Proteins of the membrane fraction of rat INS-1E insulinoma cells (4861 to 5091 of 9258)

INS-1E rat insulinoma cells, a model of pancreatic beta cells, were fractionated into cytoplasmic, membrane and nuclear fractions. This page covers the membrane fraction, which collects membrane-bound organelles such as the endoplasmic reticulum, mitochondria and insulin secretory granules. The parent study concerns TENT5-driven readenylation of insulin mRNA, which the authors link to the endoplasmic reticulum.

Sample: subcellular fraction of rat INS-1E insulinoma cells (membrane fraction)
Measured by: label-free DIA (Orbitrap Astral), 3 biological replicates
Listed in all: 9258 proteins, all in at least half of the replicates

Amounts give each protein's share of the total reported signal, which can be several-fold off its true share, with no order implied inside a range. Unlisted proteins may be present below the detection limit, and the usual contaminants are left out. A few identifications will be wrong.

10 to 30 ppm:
AC131360.2, Protocadherin beta 16-like
Adamts15, ADAM metallopeptidase with thrombospondin type 1 motif, 15
Adck5, AarF domain containing kinase 5
Ahcy, Adenosylhomocysteinase
Ahdc1, AT hook, DNA binding motif, containing 1
Ankrd46, Ankyrin repeat domain-containing protein 46
Asns, Asparagine synthetase [glutamine-hydrolyzing]
B4galnt4, Beta-1,4-N-acetylgalactosaminyltransferase
Bace1, Beta-secretase 1
Bltp3b, Bridge-like lipid transfer protein family member 3B
C5h1orf122, Similar to human chromosome 1 open reading frame 122
Ccdc149, Coiled-coil domain containing 149
Ccnl1, Cyclin-L1
Cep104, Centrosomal protein of 104 kDa
Chrnb2, Neuronal acetylcholine receptor subunit beta-2
Clcn2, Chloride channel protein 2
Cnot6, CCR4-NOT transcription complex subunit 6
Cryz, Quinone oxidoreductase
Dbr1, Lariat debranching enzyme
Dctn5, Dynactin subunit 5
Ddx27, Probable ATP-dependent RNA helicase DDX27
Dgcr2, DiGeorge syndrome critical region gene 2
Dlgap2, Disks large-associated protein 2
Dock9, Dedicator of cytokinesis 9
Eeig1, Estrogen-induced osteoclastogenesis regulator 1
Eif4h, Eukaryotic translation initiation factor 4H
Erich1, Glutamate-rich 1
Etl4, Enhancer trap locus 4
Fam136a, Protein FAM136A
Fam193a, Family with sequence similarity 193, member A
Fam83h, Family with sequence similarity 83, member H
Farp2, FERM, ARHGEF and pleckstrin domain-containing protein 2
Fbn2, Fibrillin-2
Fbrsl1, Fibrosin-like 1
G6pdx, Glucose-6-phosphate 1-dehydrogenase
Gbe1, 1,4-alpha-glucan branching enzyme
Gdf11, Growth/differentiation factor 11
Gk, Glycerol kinase
Glis3, GLIS family zinc finger 3
Gpr180, G protein-coupled receptor 180
Gprc5b, G protein-coupled receptor, class C, group 5, member B
Helq, Helicase POLQ-like
Hpf1, Histone PARylation factor 1
Hspbp1, Hsp70-binding protein 1
Idh1, Isocitrate dehydrogenase [NADP] cytoplasmic
Isg15, Ubiquitin-like protein ISG15
Isg20l1, Interferon stimulated exonuclease gene 20 like 1
Kif13b, Kinesin family member 13B
Kif23, Kinesin family member 23
Klhl22, Kelch-like protein 22
Ldaf1, Lipid droplet assembly factor 1
Lima1, LIM domain and actin-binding protein 1
Lin9, Lin-9 DREAM MuvB core complex component
Lrp12, Low-density lipoprotein receptor-related protein 12
Lyrm1, LYR motif-containing protein 1
Map3k11, Mitogen-activated protein kinase kinase kinase 11
Me1, NADP-dependent malic enzyme
Mgrn1, E3 ubiquitin-protein ligase MGRN1
Miga2, Mitoguardin 2
Mnat1, CDK-activating kinase assembly factor MAT1
Mphosph6, M phase phosphoprotein 6
Mpv17, Mitochondrial inner membrane protein Mpv17
Mterf1, Transcription termination factor 1, mitochondrial
Myg1, MYG1 exonuclease
Nfx1, Transcriptional repressor NF-X1
Ngdn, Neuroguidin
Niban2, Protein Niban 2
Ntrk3, NT-3 growth factor receptor
Ogg1, N-glycosylase/DNA lyase
Pan2, PAN2-PAN3 deadenylation complex catalytic subunit Pan2
Parp2, Poly [ADP-ribose] polymerase
Pcmtd2, Protein-L-isoaspartate (D-aspartate) O-methyltransferase domain containing 2
Pip4k2a, Phosphatidylinositol 5-phosphate 4-kinase type-2 alpha
Pip4k2b, Phosphatidylinositol 5-phosphate 4-kinase type-2 beta
Pitpna, Phosphatidylinositol transfer protein alpha isoform
Pkdcc, Extracellular tyrosine-protein kinase PKDCC
Pole3, DNA polymerase epsilon subunit 3
Polk, DNA polymerase kappa
Pom121, Nuclear envelope pore membrane protein POM 121
Pop1, POP1 homolog, ribonuclease P/MRP subunit
Pou2f1, POU domain protein
Ppil1, Peptidyl-prolyl cis-trans isomerase
Ppm1h, Protein phosphatase 1H
R3hdm1, R3H domain containing 1
Rc3h2, RING-type E3 ubiquitin transferase
Rogdi, Protein rogdi homolog
Rps6ka3, Ribosomal protein S6 kinase
Rspry1, Ring finger and SPRY domain containing 1
Rtn2, Reticulon-2
Sap30l, Histone deacetylase complex subunit SAP30L
Sbds, Ribosome maturation protein SBDS
Serac1, Protein SERAC1
Serhl2, Serine hydrolase-like 2
Sipa1l3, Signal-induced proliferation-associated 1 like 3
Sirt3, Sirtuin 3
Skap2, Src kinase-associated phosphoprotein 2
Slc25a36, Solute carrier family 25 member 36
Slc25a44, Solute carrier family 25 member 44
Smurf1, HECT-type E3 ubiquitin transferase
Snx17, Sorting nexin-17
Snx8, Sorting nexin 8
Spast, Spastin
Spock3, SPARC/osteonectin, cwcv and kazal like domains proteoglycan 3
St3gal2, CMP-N-acetylneuraminate-beta-galactosamide-alpha-2,3-sialyltransferase 2
Sv2c, Synaptic vesicle glycoprotein 2C
Tada2a, Transcriptional adapter 2-alpha
Tbc1d30, TBC1 domain family member 30
Tbxas1, Thromboxane-A synthase
Tle1, TLE family member 1, transcriptional corepressor
Tmcc2, Transmembrane and coiled-coil domain family 2
Tmem100, Transmembrane protein 100
Tmem131l, Transmembrane protein 131-like
Tmem222, Transmembrane protein 222
Tmem59, Transmembrane protein 59
Tns3, Tensin 3
Traf3, TNF receptor-associated factor
Trim32, E3 ubiquitin-protein ligase TRIM32
Trpc4ap, Transient receptor potential cation channel, subfamily C, member 4 associated protein
Tsen34, tRNA-splicing endonuclease subunit Sen34
Ubqln4, Ubiquilin-4
Ubxn6, UBX domain protein 6
Ubxn7, UBX domain-containing protein 7
Unc13b, Unc-13 homolog B
Usp1, Ubiquitin carboxyl-terminal hydrolase 1
Usp15, Ubiquitin carboxyl-terminal hydrolase
Usp33, Ubiquitin carboxyl-terminal hydrolase
Vps13b, Vacuolar protein sorting 13 homolog B
Vps50, Syndetin
Wdr41, WD repeat-containing protein 41
Zbtb1, Zinc finger and BTB domain containing 1
Zc3h14, Zinc finger CCCH domain-containing protein 14
Zfp420, Zinc finger protein 420
Zfp592, Zinc finger protein 592
Zfp772, Zinc finger protein 772

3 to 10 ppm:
Aasdhppt, L-aminoadipate-semialdehyde dehydrogenase-phosphopantetheinyl transferase
Abcb10, ATP-binding cassette sub-family B member 10, mitochondrial
Abhd15, Abhydrolase domain containing 15
Arl14ep, ARL14 effector protein
B3gnt2, Hexosyltransferase
Becn1, Beclin-1
Cadps, Calcium dependent secretion activator
Cbx6, Chromobox 6
Cd99l2, CD99 antigen-like protein 2
Cert1, Ceramide transfer protein
Cfap300, Cilia- and flagella-associated protein 300
Chtf18, Chromosome transmission fidelity factor 18
Cryzl2, Quinone oxidoreductase-like protein 2
Dlgap4, DLG associated protein 4
Dock5, Dedicator of cytokinesis 5
Eml2, EMAP like 2
Exoc8, Exocyst complex component 8
Exosc8, Ribosomal RNA-processing protein 43
Fancd2, Fanconi anemia group D2 protein homolog
Fasn, Fatty acid synthase
Fbxl17l1, RIKEN cDNA B630019K06 gene
Fermt2, FERM domain containing kindlin 2
Fgd4, FYVE, RhoGEF and PH domain-containing protein 4
Fsd1l, Fibronectin type III and SPRY domain containing 1-like
Fv1, Friend virus susceptibility 1
Gabrb3, Gamma-aminobutyric acid type A receptor subunit beta 3
Gch1, GTP cyclohydrolase 1
Gga3, ADP-ribosylation factor-binding protein GGA3
Git2, ARF GTPase-activating protein GIT2
Gpatch4, G patch domain-containing protein 4
Gpm6b, Glycoprotein m6b
Gprasp2, G protein-coupled receptor associated sorting protein 2
Hdhd2, Haloacid dehalogenase-like hydrolase domain-containing protein 2
Helz2, 3'-5' exoribonuclease HELZ2
Iffo2, Intermediate filament family orphan 2
Ikzf4, IKAROS family zinc finger 4
Impa1, Inositol-1-monophosphatase
Irs2, Insulin receptor substrate 2
Jade1, Protein Jade-1
Kalrn, Kalirin
Kcnk6, Potassium channel subfamily K member 6
Klhl8, Kelch-like family member 8
Large2, Xylosyl- and glucuronyltransferase LARGE2
LOC102546572, Zinc finger protein 709-like
Lrfn1, Leucine-rich repeat and fibronectin type III domain-containing protein 1
Map3k3, Mitogen activated protein kinase kinase kinase 3
Mapk8ip3, Mitogen-activated protein kinase 8 interacting protein 3
Mfsd4b4, Major facilitator superfamily domain containing 4B1
Mgat4a, Alpha-1,3-mannosyl-glycoprotein 4-beta-N-acetylglucosaminyltransferase A
Mib1, E3 ubiquitin-protein ligase MIB1
Mms19, MMS19 nucleotide excision repair protein
Mpv17l2, MPV17 mitochondrial inner membrane protein like 2
Myo19, Unconventional myosin-XIX
Nacc2, Nucleus accumbens-associated protein 2
Ndrg4, Protein NDRG4
Nfatc1, Nuclear factor of activated T-cells 1
Nfya, Nuclear transcription factor Y subunit alpha
Osbpl10, Oxysterol-binding protein
Pdcd6ip, Programmed cell death 6-interacting protein
Pde2a, Phosphodiesterase
Pgap3, Post-GPI attachment to proteins factor 3
Phax, Phosphorylated adapter RNA export protein
Plcb3, 1-phosphatidylinositol 4,5-bisphosphate phosphodiesterase
Ppp2r5b, Serine/threonine-protein phosphatase 2A 56 kDa regulatory subunit beta isoform
Ppp6c, Serine/threonine-protein phosphatase 6 catalytic subunit
Prorp, Mitochondrial ribonuclease P catalytic subunit
Rasal2, RAS protein activator like 2
Ret, Proto-oncogene tyrosine-protein kinase receptor Ret
Rgs12, Regulator of G-protein signaling 12
Rims3, Regulating synaptic membrane exocytosis 3
Rnf220, E3 ubiquitin-protein ligase RNF220
Rpp14, Ribonuclease P/MRP subunit p14
Sdhaf1, Succinate dehydrogenase assembly factor 1, mitochondrial
Sema4c, Semaphorin 4C
Sh3glb2, Endophilin-B2
Slc8a2, Sodium/calcium exchanger 2
Smap2, Small ArfGAP2
Snapin, SNARE-associated protein Snapin
Snx5, Sorting nexin-5
Son, Protein SON
Stambpl1, STAM binding protein-like 1
Syap1, Synapse-associated protein 1
Syt1, Synaptotagmin-1
Syt4, Synaptotagmin-4
Taf8, Transcription initiation factor TFIID subunit 8
Tbc1d10b, TBC1 domain family, member 10b
Thsd4, Thrombospondin type-1 domain-containing protein 4
Trim5, Tripartite motif-containing 5
Trub2, Pseudouridylate synthase TRUB2, mitochondrial
Ube4b, Ubiquitin conjugation factor E4
Unc45a, Protein unc-45 homolog A
Usp51, Ubiquitin carboxyl-terminal hydrolase
Zbtb14, Zinc finger and BTB domain-containing protein 14
Zfp113, Zinc finger protein 3
Zfp655, Zinc finger protein 655
Zscan22, Zinc finger and SCAN domain containing 22
Zswim3, Zinc finger, SWIM-type containing 3